Vitis vinifera VIT_01s0011g05190 Bet v I/Major latex protein domain-containing protein

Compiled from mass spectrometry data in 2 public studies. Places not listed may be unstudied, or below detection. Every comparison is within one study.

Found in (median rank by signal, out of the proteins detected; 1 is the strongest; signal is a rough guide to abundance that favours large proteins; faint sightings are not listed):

leaf petiole (Vitis vinifera with Grapevine red blotch virus): rank 64 of 4000 (1 study)
leaf petiole: rank 67 of 3900 (1 study)
berry skin: rank 510 of 1000 (1 study)